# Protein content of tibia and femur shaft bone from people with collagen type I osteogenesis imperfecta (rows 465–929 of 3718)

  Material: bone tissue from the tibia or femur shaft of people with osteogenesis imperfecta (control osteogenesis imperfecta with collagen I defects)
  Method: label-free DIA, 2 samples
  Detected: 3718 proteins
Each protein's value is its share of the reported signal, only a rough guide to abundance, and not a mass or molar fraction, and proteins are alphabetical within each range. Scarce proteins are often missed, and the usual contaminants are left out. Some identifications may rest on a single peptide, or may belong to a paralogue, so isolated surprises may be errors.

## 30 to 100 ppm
ACADM (Medium-chain specific acyl-CoA dehydrogenase, mitochondrial) [P11310]; ACAT1 (Acetyl-CoA acetyltransferase, mitochondrial) [P24752]; ACOT13 (Acyl-coenzyme A thioesterase 13) [Q9NPJ3]; ACTR2 (Actin-related protein 2) [P61160]; ACTR3 (Actin-related protein 3) [P61158]; AGA (N(4)-(beta-N-acetylglucosaminyl)-L-asparaginase) [P20933]; AKR1A1 (Aldo-keto reductase family 1 member A1) [P14550]; AKR1B1 (Aldo-keto reductase family 1 member B1) [P15121]; ALDH2 (Aldehyde dehydrogenase, mitochondrial) [P05091]; ALDH7A1 (Alpha-aminoadipic semialdehyde dehydrogenase) [P49419]; ANPEP (Aminopeptidase N) [P15144]; ANXA11 (Annexin A11) [P50995]; ANXA7 (Annexin A7) [P20073]; AOC3 (Amine oxidase [copper-containing] 3) [Q16853]; APP (Amyloid-beta precursor protein) [P05067]; APRT (Adenine phosphoribosyltransferase) [P07741]; ARF3 (ADP-ribosylation factor 3) [P61204]; ARL6IP5 (PRA1 family protein 3) [O75915]; ARPC3 (Actin-related protein 2/3 complex subunit 3) [O15145]; ARPC5L (Actin-related protein 2/3 complex subunit 5-like protein) [Q9BPX5]; ASPH (Aspartyl/asparaginyl beta-hydroxylase) [Q12797]; ATP1B3 (Sodium/potassium-transporting ATPase subunit beta-3) [P54709]; ATP2A2 (Sarcoplasmic/endoplasmic reticulum calcium ATPase 2) [P16615]; ATP5F1E (ATP synthase F(1) complex subunit epsilon, mitochondrial) [P56381]; ATP5PB (ATP synthase peripheral stalk subunit b, mitochondrial) [P24539].
ATP5PD (ATP synthase peripheral stalk subunit d, mitochondrial) [O75947]; C18orf63 (Uncharacterized protein C18orf63) [Q68DL7]; CALD1 (Caldesmon) [Q05682]; CANX (Calnexin) [P27824]; CAP1 (Adenylyl cyclase-associated protein 1) [Q01518]; CAPG (Macrophage-capping protein) [P40121]; CAPZB (F-actin-capping protein subunit beta) [P47756]; CAT (Catalase) [P04040]; CCT3 (T-complex protein 1 subunit gamma) [P49368]; CD109 (CD109 antigen) [Q6YHK3]; CD163 (Scavenger receptor cysteine-rich type 1 protein M130) [Q86VB7]; CD36 (Platelet glycoprotein 4) [P16671]; CD9 (CD9 antigen) [P21926]; CFB (Complement factor B) [P00751]; CIRBP (Cold-inducible RNA-binding protein) [Q14011]; CLTB (Clathrin light chain B) [P09497]; COL15A1 (Collagen alpha-1(XV) chain) [P39059]; COL17A1 (Collagen alpha-1(XVII) chain) [Q9UMD9]; COL7A1 (Collagen alpha-1(VII) chain) [Q02388]; COL8A1 (Collagen alpha-1(VIII) chain) [P27658]; COL9A1 (Collagen alpha-1(IX) chain) [P20849]; COPB2 (Coatomer subunit beta') [P35606]; COPG1 (Coatomer subunit gamma-1) [Q9Y678]; CORO1A (Coronin-1A) [P31146]; COX6B1 (Cytochrome c oxidase subunit 6B1) [P14854].
COX7B (Cytochrome c oxidase subunit 7B, mitochondrial) [P24311]; CPA3 (Mast cell carboxypeptidase A) [P15088]; CRIP2 (Cysteine-rich protein 2) [P52943]; CRTAP (Cartilage-associated protein) [O75718]; CRYZ (Quinone oxidoreductase) [Q08257]; CSRP2 (Cysteine and glycine-rich protein 2) [Q16527]; CTSC (Dipeptidyl peptidase 1) [P53634]; CTSK (Cathepsin K) [P43235]; CTTN (Src substrate cortactin) [Q14247]; CYB5R3 (NADH-cytochrome b5 reductase 3) [P00387]; DDX39B (Spliceosome RNA helicase DDX39B) [Q13838]; DECR1 (2,4-dienoyl-CoA reductase [(3E)-enoyl-CoA-producing], mitochondrial) [Q16698]; DEFA3 (Neutrophil defensin 3) [P59666]; DLST (Dihydrolipoyllysine-residue succinyltransferase component of 2-oxoglutarate dehydrogenase complex, mitochondrial) [P36957]; DNAJA3 (DnaJ homolog subfamily A member 3, mitochondrial) [Q96EY1]; DPP7 (Dipeptidyl peptidase 2) [Q9UHL4]; DYNC1H1 (Cytoplasmic dynein 1 heavy chain 1) [Q14204]; ECM2 (Extracellular matrix protein 2) [O94769]; EDF1 (Endothelial differentiation-related factor 1) [O60869]; EEF1B2 (Elongation factor 1-beta) [P24534]; EFEMP1 (EGF-containing fibulin-like extracellular matrix protein 1) [Q12805]; EFEMP2 (EGF-containing fibulin-like extracellular matrix protein 2) [O95967]; EIF5A (Eukaryotic translation initiation factor 5A-1) [P63241]; ELOC (Elongin-C) [Q15369]; ENO3 (Beta-enolase) [P13929].
ENTPD1 (Ectonucleoside triphosphate diphosphohydrolase 1) [P49961]; ENTPD3 (Ectonucleoside triphosphate diphosphohydrolase 3) [O75355]; EPB41L2 (Band 4.1-like protein 2) [O43491]; EPDR1 (Mammalian ependymin-related protein 1) [Q9UM22]; ETFA (Electron transfer flavoprotein subunit alpha, mitochondrial) [P13804]; F7 (Coagulation factor VII) [P08709]; FBL (rRNA 2'-O-methyltransferase fibrillarin) [P22087]; FBLL1 (RNA 2'-O-methyltransferase FBLL1) [A6NHQ2]; FBLN2 (Fibulin-2) [P98095]; FCGRT (IgG receptor FcRn large subunit p51) [P55899]; FKBP10 (Peptidyl-prolyl cis-trans isomerase FKBP10) [Q96AY3]; FKBP1A (Peptidyl-prolyl cis-trans isomerase FKBP1A) [P62942]; FKBP3 (Peptidyl-prolyl cis-trans isomerase FKBP3) [Q00688]; FKBP9 (Peptidyl-prolyl cis-trans isomerase FKBP9) [O95302]; FLNC (Filamin-C) [Q14315]; FOLR2 (Folate receptor beta) [P14207]; FSCN1 (Fascin) [Q16658]; FTH1 (Ferritin heavy chain) [P02794]; GALM (Galactose mutarotase) [Q96C23]; GANAB (Neutral alpha-glucosidase AB) [Q14697]; GC (Vitamin D-binding protein) [P02774]; GDI2 (Rab GDP dissociation inhibitor beta) [P50395]; GJA1 (Gap junction alpha-1 protein) [P17302]; GLO1 (Lactoylglutathione lyase) [Q04760]; GLUD1 (Glutamate dehydrogenase 1, mitochondrial) [P00367].
GMPPA (Mannose-1-phosphate guanylyltransferase regulatory subunit alpha) [Q96IJ6]; GNAI2 (Guanine nucleotide-binding protein G(i) subunit alpha-2) [P04899]; GNAQ (Guanine nucleotide-binding protein G(q) subunit alpha) [P50148]; GNB1 (Guanine nucleotide-binding protein G(I)/G(S)/G(T) subunit beta-1) [P62873]; GOT2 (Aspartate aminotransferase, mitochondrial) [P00505]; GRSF1 (G-rich sequence factor 1) [Q12849]; GSR (Glutathione reductase, mitochondrial) [P00390]; GSTO1 (Glutathione S-transferase omega-1) [P78417]; GYG1 (Glycogenin-1) [P46976]; HADHA (Trifunctional enzyme subunit alpha, mitochondrial) [P40939]; HADHB (Trifunctional enzyme subunit beta, mitochondrial) [P55084]; HJURP (Holliday junction recognition protein) [Q8NCD3]; HLA-DRB1 (HLA class II histocompatibility antigen, DRB1 beta chain) [P01911]; HM13 (Signal peptide peptidase) [Q8TCT9]; HMGB1 (High mobility group protein B1) [P09429]; HNRNPA0 (Heterogeneous nuclear ribonucleoprotein A0) [Q13151]; HNRNPA3 (Heterogeneous nuclear ribonucleoprotein A3) [P51991]; HNRNPD (Heterogeneous nuclear ribonucleoprotein D0) [Q14103]; HNRNPH1 (Heterogeneous nuclear ribonucleoprotein H) [P31943]; HNRNPH3 (Heterogeneous nuclear ribonucleoprotein H3) [P31942]; HNRNPM (Heterogeneous nuclear ribonucleoprotein M) [P52272]; HNRNPU (Heterogeneous nuclear ribonucleoprotein U) [Q00839]; HP1BP3 (Heterochromatin protein 1-binding protein 3) [Q5SSJ5]; HSD17B10 (3-hydroxyacyl-CoA dehydrogenase type-2) [Q99714]; HSPA2 (Heat shock-related 70 kDa protein 2) [P54652].
HSPA9 (Stress-70 protein, mitochondrial) [P38646]; HSPD1 (60 kDa heat shock protein, mitochondrial) [P10809]; ICAM1 (Intercellular adhesion molecule 1) [P05362]; IDH2 (Isocitrate dehydrogenase [NADP], mitochondrial) [P48735]; IGHD (Immunoglobulin heavy constant delta) [P01880]; IGHV3-72 (Immunoglobulin heavy variable 3-72) [A0A0B4J1Y9]; IGHV3-9 (Immunoglobulin heavy variable 3-9) [P01782]; IGHV5-10-1 (Immunoglobulin heavy variable 5-10-1) [A0A0J9YXX1]; IGKV2D-24 (Probable non-functional immunoglobulin kappa variable 2D-24) [A0A075B6R9]; IGKV3D-15 (Immunoglobulin kappa variable 3D-15) [A0A087WSY6]; IGKV3D-20 (Immunoglobulin kappa variable 3D-20) [A0A0C4DH25]; IGLC7 (Immunoglobulin lambda constant 7) [A0M8Q6]; IGLV3-19 (Immunoglobulin lambda variable 3-19) [P01714]; ILF2 (Interleukin enhancer-binding factor 2) [Q12905]; ILF3 (Interleukin enhancer-binding factor 3) [Q12906]; IQGAP1 (Ras GTPase-activating-like protein IQGAP1) [P46940]; ITGA5 (Integrin alpha-5) [P08648]; ITGAV (Integrin alpha-V) [P06756]; KAZALD1 (Kazal-type serine protease inhibitor domain-containing protein 1) [Q96I82]; KHSRP (Far upstream element-binding protein 2) [Q92945]; LAMB2 (Laminin subunit beta-2) [P55268]; LAMC1 (Laminin subunit gamma-1) [P11047]; LCP1 (Plastin-2) [P13796]; LDHB (L-lactate dehydrogenase B chain) [P07195]; LECT2 (Leukocyte cell-derived chemotaxin-2) [O14960].
LMAN2 (Vesicular integral-membrane protein VIP36) [Q12907]; LRP1 (Prolow-density lipoprotein receptor-related protein 1) [Q07954]; LRRC59 (Leucine-rich repeat-containing protein 59) [Q96AG4]; LSM12 (Protein LSM12) [Q3MHD2]; MACF1 (Microtubule-actin cross-linking factor 1, isoforms 1/2/3/4/5) [Q9UPN3]; MAP1B (Microtubule-associated protein 1B) [P46821]; MT2A (Metallothionein-2) [P02795]; MVP (Major vault protein) [Q14764]; MXRA5 (Matrix-remodeling-associated protein 5) [Q9NR99]; MXRA8 (Matrix remodeling-associated protein 8) [Q9BRK3]; MYADM (Myeloid-associated differentiation marker) [Q96S97]; MYH10 (Myosin-10) [P35580]; MYL11 (Myosin regulatory light chain 11) [Q96A32]; MYL3 (Myosin light chain 3) [P08590]; MYO1B (Unconventional myosin-Ib) [O43795]; MYO1D (Unconventional myosin-Id) [O94832]; NCL (Nucleolin) [P19338]; NDUFA2 (NADH dehydrogenase [ubiquinone] 1 alpha subcomplex subunit 2) [O43678]; NDUFS7 (NADH dehydrogenase [ubiquinone] iron-sulfur protein 7, mitochondrial) [O75251]; NDUFV2 (NADH dehydrogenase [ubiquinone] flavoprotein 2, mitochondrial) [P19404]; NELFCD (Negative elongation factor C/D) [Q8IXH7]; NGFR (Tumor necrosis factor receptor superfamily member 16) [P08138]; NID1 (Nidogen-1) [P14543]; NID2 (Nidogen-2) [Q14112]; NINJ2 (Ninjurin-2) [Q9NZG7].
NPC2 (NPC intracellular cholesterol transporter 2) [P61916]; NPEPPS (Puromycin-sensitive aminopeptidase) [P55786]; NPM1 (Nucleophosmin) [P06748]; NPTN (Neuroplastin) [Q9Y639]; NPTX2 (Neuronal pentraxin-2) [P47972]; NSFL1C (NSFL1 cofactor p47) [Q9UNZ2]; NT5E (5'-nucleotidase) [P21589]; OLFML1 (Olfactomedin-like protein 1) [Q6UWY5]; OSTC (Oligosaccharyltransferase complex subunit OSTC) [Q9NRP0]; P4HA1 (Prolyl 4-hydroxylase subunit alpha-1) [P13674]; PABPC4 (Polyadenylate-binding protein 4) [Q13310]; PAFAH1B2 (Platelet-activating factor acetylhydrolase IB subunit alpha2) [P68402]; PALLD (Palladin) [Q8WX93]; PCCA (Propionyl-CoA carboxylase alpha chain, mitochondrial) [P05165]; PDHA1 (Pyruvate dehydrogenase E1 component subunit alpha, somatic form, mitochondrial) [P08559]; PFDN6 (Prefoldin subunit 6) [O15212]; PGD (6-phosphogluconate dehydrogenase, decarboxylating) [P52209]; PGLS (6-phosphogluconolactonase) [O95336]; PHB2 (Prohibitin-2) [Q99623]; PHGDH (D-3-phosphoglycerate dehydrogenase) [O43175]; PHOSPHO1 (Phosphoethanolamine/phosphocholine phosphatase) [Q8TCT1]; PLG (Plasminogen) [P00747]; PLTP (Phospholipid transfer protein) [P55058]; PLXNB1 (Plexin-B1) [O43157]; PODN (Podocan) [Q7Z5L7].
PPP2CB (Serine/threonine-protein phosphatase 2A catalytic subunit beta isoform) [P62714]; PRB2 (Basic salivary proline-rich protein 2) [P02812]; PRDX2 (Peroxiredoxin-2) [P32119]; PRPS1 (Ribose-phosphate pyrophosphokinase 1) [P60891]; PRSS35 (Inactive serine protease 35) [Q8N3Z0]; PRTN3 (Myeloblastin) [P24158]; PSMB2 (Proteasome subunit beta type-2) [P49721]; PSME1 (Proteasome activator complex subunit 1) [Q06323]; PTBP2 (Polypyrimidine tract-binding protein 2) [Q9UKA9]; PTGIS (Prostacyclin synthase) [Q16647]; PYGB (Glycogen phosphorylase, brain form) [P11216]; PYGM (Glycogen phosphorylase, muscle form) [P11217]; RAB11B (Ras-related protein Rab-11B) [Q15907]; RAB14 (Ras-related protein Rab-14) [P61106]; RAB6A (Ras-related protein Rab-6A) [P20340]; RAB7A (Ras-related protein Rab-7a) [P51149]; RAC3 (Ras-related C3 botulinum toxin substrate 3) [P60763]; RAD23B (UV excision repair protein RAD23 homolog B) [P54727]; RAP1A (Ras-related protein Rap-1A) [P62834]; RBM3 (RNA-binding protein 3) [P98179]; RPL10 (Large ribosomal subunit protein uL16) [P27635]; RPL10A (Large ribosomal subunit protein uL1) [P62906]; RPL15 (Large ribosomal subunit protein eL15) [P61313]; RPL18A (Large ribosomal subunit protein eL20) [Q02543]; RPL22 (Large ribosomal subunit protein eL22) [P35268].
RPL26 (Large ribosomal subunit protein uL24) [P61254]; RPL32 (Large ribosomal subunit protein eL32) [P62910]; RPL35 (Large ribosomal subunit protein uL29) [P42766]; RPL35A (Large ribosomal subunit protein eL33) [P18077]; RPL4 (Large ribosomal subunit protein uL4) [P36578]; RPL7 (Large ribosomal subunit protein uL30) [P18124]; RPLP0 (Large ribosomal subunit protein uL10) [P05388]; RPN2 (Dolichyl-diphosphooligosaccharide--protein glycosyltransferase subunit 2) [P04844]; RPS12 (Small ribosomal subunit protein eS12) [P25398]; RPS18 (Small ribosomal subunit protein uS13) [P62269]; RPS2 (Small ribosomal subunit protein uS5) [P15880]; RPS21 (Small ribosomal subunit protein eS21) [P63220]; RPS6 (Small ribosomal subunit protein eS6) [P62753]; RPS7 (Small ribosomal subunit protein eS7) [P62081]; RRBP1 (Ribosome-binding protein 1) [Q9P2E9]; RUNX2 (Runt-related transcription factor 2) [Q13950]; S100A16 (Protein S100-A16) [Q96FQ6]; S100P (Protein S100-P) [P25815]; SELENBP1 (Methanethiol oxidase) [Q13228]; SEPTIN11 (Septin-11) [Q9NVA2]; SEPTIN7 (Septin-7) [Q16181]; SERPIND1 (Heparin cofactor 2) [P05546]; SERPINF2 (Alpha-2-antiplasmin) [P08697]; SF3B2 (Splicing factor 3B subunit 2) [Q13435]; SLC25A11 (Mitochondrial 2-oxoglutarate/malate carrier protein) [Q02978].
SLC25A4 (ADP/ATP translocase 1) [P12235]; SLC4A1 (Band 3 anion transport protein) [P02730]; SLPI (Antileukoproteinase) [P03973]; SND1 (Staphylococcal nuclease domain-containing protein 1) [Q7KZF4]; SNRPE (Small nuclear ribonucleoprotein E) [P62304]; SNU13 (NHP2-like protein 1) [P55769]; SOD2 (Superoxide dismutase [Mn], mitochondrial) [P04179]; SRPX (Sushi repeat-containing protein SRPX) [P78539]; SRSF3 (Serine/arginine-rich splicing factor 3) [P84103]; SSR1 (Translocon-associated protein subunit alpha) [P43307]; STOML2 (Stomatin-like protein 2, mitochondrial) [Q9UJZ1]; STX7 (Syntaxin-7) [O15400]; TALDO1 (Transaldolase) [P37837]; THBS2 (Thrombospondin-2) [P35442]; THBS4 (Thrombospondin-4) [P35443]; TIAL1 (Nucleolysin TIAR) [Q01085]; TJP1 (Tight junction protein 1) [Q07157]; TKT (Transketolase) [P29401]; TMED10 (Transmembrane emp24 domain-containing protein 10) [P49755]; TMEM109 (Voltage-gated monoatomic cation channel TMEM109) [Q9BVC6]; TMSB4X (Thymosin beta-4) [P62328]; TOMM40 (Mitochondrial import receptor subunit TOM40 homolog) [O96008]; TPD52L2 (Tumor protein D54) [O43399]; TPM2 (Tropomyosin beta chain) [P07951]; TRAP1 (Heat shock protein 75 kDa, mitochondrial) [Q12931].
TRIM28 (Transcription intermediary factor 1-beta) [Q13263]; TUBB2A (Tubulin beta-2A chain) [Q13885]; TUBB4B (Tubulin beta-4B chain) [P68371]; TUFM (Elongation factor Tu, mitochondrial) [P49411]; UBE2I (SUMO-conjugating enzyme UBC9) [P63279]; UBE2N (Ubiquitin-conjugating enzyme E2 N) [P61088]; UBE2V1 (Ubiquitin-conjugating enzyme E2 variant 1) [Q13404]; UQCRC2 (Cytochrome b-c1 complex subunit 2, mitochondrial) [P22695]; VASN (Vasorin) [Q6EMK4]; VAT1 (Synaptic vesicle membrane protein VAT-1 homolog) [Q99536]; VCP (Transitional endoplasmic reticulum ATPase) [P55072]; VDAC3 (Non-selective voltage-gated ion channel VDAC3) [Q9Y277]; VWF (von Willebrand factor) [P04275]; XPNPEP3 (Xaa-Pro aminopeptidase 3) [Q9NQH7]; YBX1 (Y-box-binding protein 1) [P67809]; YWHAB (14-3-3 protein beta/alpha) [P31946]; YWHAQ (14-3-3 protein theta) [P27348].

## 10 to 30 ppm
ACADVL (Very long-chain specific acyl-CoA dehydrogenase, mitochondrial) [P49748]; ACO2 (Aconitate hydratase, mitochondrial) [Q99798]; ACTG2 (Actin, gamma-enteric smooth muscle) [P63267]; ADGRE5 (Adhesion G protein-coupled receptor E5) [P48960]; AGRN (Agrin) [O00468]; AHCY (Adenosylhomocysteinase) [P23526]; AHCYL1 (S-adenosylhomocysteine hydrolase-like protein 1) [O43865]; AK3 (GTP:AMP phosphotransferase AK3, mitochondrial) [Q9UIJ7]; AKR1C2 (Aldo-keto reductase family 1 member C2) [P52895]; AKR7A2 (Aflatoxin B1 aldehyde reductase member 2) [O43488]; ALDH1L2 (Mitochondrial 10-formyltetrahydrofolate dehydrogenase) [Q3SY69]; ALDH6A1 (Methylmalonate-semialdehyde/malonate-semialdehyde dehydrogenase [acylating], mitochondrial) [Q02252]; ALMS1 (Centrosome-associated protein ALMS1) [Q8TCU4]; ANXA4 (Annexin A4) [P09525]; AOC2 (Amine oxidase [copper-containing] 2) [O75106].
AP1M1 (AP-1 complex subunit mu-1) [Q9BXS5]; ARCN1 (Coatomer subunit delta) [P48444]; ARHGAP1 (Rho GTPase-activating protein 1) [Q07960]; ARHGDIA (Rho GDP-dissociation inhibitor 1) [P52565]; ARL1 (ADP-ribosylation factor-like protein 1) [P40616]; ASAH1 (Acid ceramidase) [Q13510]; ATF4 (Cyclic AMP-dependent transcription factor ATF-4) [P18848]; ATOX1 (Copper transport protein ATOX1) [O00244]; ATP6AP1 (V-type proton ATPase subunit S1) [Q15904]; AZGP1 (Zinc-alpha-2-glycoprotein) [P25311]; BCAP31 (B-cell receptor-associated protein 31) [P51572]; BTF3L4 (Transcription factor BTF3 homolog 4) [Q96K17]; C8A (Complement component C8 alpha chain) [P07357]; CALU (Calumenin) [O43852]; CAND1 (Cullin-associated NEDD8-dissociated protein 1) [Q86VP6].
CAPNS1 (Calpain small subunit 1) [P04632]; CAV1 (Caveolin-1) [Q03135]; CCT4 (T-complex protein 1 subunit delta) [P50991]; CCT8 (T-complex protein 1 subunit theta) [P50990]; CD55 (Complement decay-accelerating factor) [P08174]; CDC42 (Cell division control protein 42 homolog) [P60953]; CDH13 (Cadherin-13) [P55290]; CFI (Complement factor I) [P05156]; CHCHD2 (Coiled-coil-helix-coiled-coil-helix domain-containing protein 2) [Q9Y6H1]; COL8A2 (Collagen alpha-2(VIII) chain) [P25067]; COL9A3 (Collagen alpha-3(IX) chain) [Q14050]; CPQ (Carboxypeptidase Q) [Q9Y646]; CPZ (Carboxypeptidase Z) [Q66K79]; CRYAB (Alpha-crystallin B chain) [P02511]; CYB5B (Cytochrome b5 type B) [O43169].
DAD1 (Dolichyl-diphosphooligosaccharide--protein glycosyltransferase subunit DAD1) [P61803]; DARS1 (Aspartate--tRNA ligase, cytoplasmic) [P14868]; DCTN2 (Dynactin subunit 2) [Q13561]; DDAH2 (Putative hydrolase DDAH2) [O95865]; DDX1 (ATP-dependent RNA helicase DDX1) [Q92499]; DHX9 (ATP-dependent RNA helicase A) [Q08211]; DNAAF1 (Dynein axonemal assembly factor 1) [Q8NEP3]; DNASE2 (Deoxyribonuclease-2-alpha) [O00115]; DYNC1LI2 (Cytoplasmic dynein 1 light intermediate chain 2) [O43237]; ECH1 (Delta(3,5)-Delta(2,4)-dienoyl-CoA isomerase, mitochondrial) [Q13011]; EHD2 (EH domain-containing protein 2) [Q9NZN4]; ELOB (Elongin-B) [Q15370]; EML4 (Echinoderm microtubule-associated protein-like 4) [Q9HC35]; ENAH (Protein enabled homolog) [Q8N8S7]; ERP29 (Endoplasmic reticulum resident protein 29) [P30040].
EZR (Ezrin) [P15311]; FABP5 (Fatty acid-binding protein 5) [Q01469]; FAP (Prolyl endopeptidase FAP) [Q12884]; FH (Fumarate hydratase, mitochondrial) [P07954]; FLOT1 (Flotillin-1) [O75955]; FNDC1 (Fibronectin type III domain-containing protein 1) [Q4ZHG4]; FTL (Ferritin light chain) [P02792]; FUS (RNA-binding protein FUS) [P35637]; GAA (Lysosomal alpha-glucosidase) [P10253]; GAS6 (Growth arrest-specific protein 6) [Q14393]; GDI1 (Rab GDP dissociation inhibitor alpha) [P31150]; GRN (Progranulin) [P28799]; HDLBP (Vigilin) [Q00341]; HEXA (Beta-hexosaminidase subunit alpha) [P06865]; HMGN1 (Non-histone chromosomal protein HMG-14) [P05114].
HSPA4 (Heat shock 70 kDa protein 4) [P34932]; IGHG4 (Immunoglobulin heavy constant gamma 4) [P01861]; IGHV1-69 (Immunoglobulin heavy variable 1-69) [P01742]; IGHV3-43 (Immunoglobulin heavy variable 3-43) [A0A0B4J1X8]; IGHV3-64D (Immunoglobulin heavy variable 3-64D) [A0A0J9YX35]; ITGB1 (Integrin beta-1) [P05556]; ITIH3 (Inter-alpha-trypsin inhibitor heavy chain H3) [Q06033]; KERA (Keratocan) [O60938]; KHDRBS1 (KH domain-containing, RNA-binding, signal transduction-associated protein 1) [Q07666]; LAMA4 (Laminin subunit alpha-4) [Q16363]; LBP (Lipopolysaccharide-binding protein) [P18428]; LOX (Protein-lysine 6-oxidase) [P28300]; MAN2B1 (Lysosomal alpha-mannosidase) [O00754]; MAP1LC3B2 (Microtubule-associated protein 1 light chain 3 beta 2) [A6NCE7]; MDK (Midkine) [P21741].
MMP14 (Matrix metalloproteinase-14) [P50281]; MMP2 (72 kDa type IV collagenase) [P08253]; MMP9 (Matrix metalloproteinase-9) [P14780]; MPO (Myeloperoxidase) [P05164]; MRPL12 (Large ribosomal subunit protein bL12m) [P52815]; MYL2 (Myosin regulatory light chain 2, ventricular/cardiac muscle isoform) [P10916]; MYO1C (Unconventional myosin-Ic) [O00159]; NDUFA12 (NADH dehydrogenase [ubiquinone] 1 alpha subcomplex subunit 12) [Q9UI09]; NDUFB10 (NADH dehydrogenase [ubiquinone] 1 beta subcomplex subunit 10) [O96000]; NDUFB4 (NADH dehydrogenase [ubiquinone] 1 beta subcomplex subunit 4) [O95168]; NME2 (Nucleoside diphosphate kinase B) [P22392]; NNMT (Nicotinamide N-methyltransferase) [P40261]; NRAS (GTPase NRas) [P01111]; NUCB1 (Nucleobindin-1) [Q02818]; P3H1 (Prolyl 3-hydroxylase 1) [Q32P28].
PAFAH1B3 (Platelet-activating factor acetylhydrolase IB subunit alpha1) [Q15102]; PDHB (Pyruvate dehydrogenase E1 component subunit beta, mitochondrial) [P11177]; PDIA4 (Protein disulfide-isomerase A4) [P13667]; PDIA5 (Protein disulfide-isomerase A5) [Q14554]; PDLIM4 (PDZ and LIM domain protein 4) [P50479]; PECAM1 (Platelet endothelial cell adhesion molecule) [P16284]; PEF1 (Peflin) [Q9UBV8]; PGAM1 (Phosphoglycerate mutase 1) [P18669]; PGLYRP2 (N-acetylmuramoyl-L-alanine amidase) [Q96PD5]; PHB1 (Prohibitin 1) [P35232]; PLVAP (Plasmalemma vesicle-associated protein) [Q9BX97]; PLXDC2 (Plexin domain-containing protein 2) [Q6UX71]; PPA1 (Inorganic pyrophosphatase) [Q15181]; PPP2R1A (Serine/threonine-protein phosphatase 2A 65 kDa regulatory subunit A alpha isoform) [P30153]; PRCP (Lysosomal Pro-X carboxypeptidase) [P42785].
PRKCSH (Glucosidase 2 subunit beta) [P14314]; PROZ (Vitamin K-dependent protein Z) [P22891]; PRRC1 (Protein PRRC1) [Q96M27]; PSMA4 (Proteasome subunit alpha type-4) [P25789]; PSMD14 (26S proteasome non-ATPase regulatory subunit 14) [O00487]; PSMD5 (26S proteasome non-ATPase regulatory subunit 5) [Q16401]; PTK7 (Inactive tyrosine-protein kinase 7) [Q13308]; PURA (Transcriptional activator protein Pur-alpha) [Q00577]; RAB2A (Ras-related protein Rab-2A) [P61019]; RAB5A (Ras-related protein Rab-5A) [P20339]; RAB5B (Ras-related protein Rab-5B) [P61020]; RBM14 (RNA-binding protein 14) [Q96PK6]; RPL13A (Large ribosomal subunit protein uL13) [P40429]; RPL27 (Large ribosomal subunit protein eL27) [P61353]; RPL28 (Large ribosomal subunit protein eL28) [P46779].
RPL37A (Large ribosomal subunit protein eL43) [P61513]; RPL38 (Large ribosomal subunit protein eL38) [P63173]; RPS17 (Small ribosomal subunit protein eS17) [P08708]; RPS23 (Small ribosomal subunit protein uS12) [P62266]; RPS28 (Small ribosomal subunit protein eS28) [P62857]; RSU1 (Ras suppressor protein 1) [Q15404]; SEC13 (Protein SEC13 homolog) [P55735]; SEC22B (Vesicle-trafficking protein SEC22b) [O75396]; SERPINA10 (Protein Z-dependent protease inhibitor) [Q9UK55]; SERPINA4 (Kallistatin) [P29622]; SFXN1 (Sideroflexin-1) [Q9H9B4]; SLC25A3 (Solute carrier family 25 member 3) [Q00325]; SLIRP (SRA stem-loop-interacting RNA-binding protein, mitochondrial) [Q9GZT3]; SMC1A (Structural maintenance of chromosomes protein 1A) [Q14683]; SNRPD2 (Small nuclear ribonucleoprotein Sm D2) [P62316].
SNRPGP15 (Putative small nuclear ribonucleoprotein G-like protein 15) [A8MWD9]; SNX1 (Sorting nexin-1) [Q13596]; SOD3 (Extracellular superoxide dismutase [Cu-Zn]) [P08294]; SPP2 (Secreted phosphoprotein 24) [Q13103]; SPTAN1 (Spectrin alpha chain, non-erythrocytic 1) [Q13813]; SRP14 (Signal recognition particle 14 kDa protein) [P37108]; ST13 (Hsc70-interacting protein) [P50502]; STMN1 (Stathmin) [P16949]; SUB1 (Activated RNA polymerase II transcriptional coactivator p15) [P53999]; SURF4 (Surfeit locus protein 4) [O15260]; TCIRG1 (V-type proton ATPase 116 kDa subunit a 3) [Q13488]; TCP1 (T-complex protein 1 subunit alpha) [P17987]; TFG (Protein TFG) [Q92734]; TIMM9 (Mitochondrial import inner membrane translocase subunit Tim9) [Q9Y5J7]; TIMP1 (Metalloproteinase inhibitor 1) [P01033].
TMA7 (Translation machinery-associated protein 7) [Q9Y2S6]; TPBG (Trophoblast glycoprotein) [Q13641]; TPPP3 (Tubulin polymerization-promoting protein family member 3) [Q9BW30]; TTN (Titin) [Q8WZ42]; TXNDC17 (Thioredoxin domain-containing protein 17) [Q9BRA2]; XRCC5 (X-ray repair cross-complementing protein 5) [P13010]; XRCC6 (X-ray repair cross-complementing protein 6) [P12956]; ZYX (Zyxin) [Q15942].